Rhizobium favelukesii 3,4-dihydroxy-2-butanone 4-phosphate synthase (ribA)

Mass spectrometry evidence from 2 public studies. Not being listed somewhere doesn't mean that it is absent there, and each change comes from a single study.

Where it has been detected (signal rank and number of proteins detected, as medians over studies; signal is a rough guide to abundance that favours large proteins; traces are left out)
cultured cells — no. 1100 of 3300 (1 study)

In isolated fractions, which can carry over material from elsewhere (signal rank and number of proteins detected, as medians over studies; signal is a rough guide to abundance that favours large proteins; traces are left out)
cultured cells, cytosol — no. 320 of 1800 (1 study)
cultured cells, membranes — no. 410 of 2800 (1 study)